# Immunoglobulin gamma-1 heavy chain (IGG1) in Homo sapiens

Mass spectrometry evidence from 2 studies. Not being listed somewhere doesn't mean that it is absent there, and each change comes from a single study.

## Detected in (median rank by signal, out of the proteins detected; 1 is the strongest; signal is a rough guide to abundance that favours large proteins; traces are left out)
- motor cortex	rank 240 of 3000 (1 study)

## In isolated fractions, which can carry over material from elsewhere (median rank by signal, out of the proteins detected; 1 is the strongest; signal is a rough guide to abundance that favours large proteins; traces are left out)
- lung, soluble fraction	rank 53 of 2300 (1 study)
- lung, insoluble fraction	rank 89 of 1400 (1 study)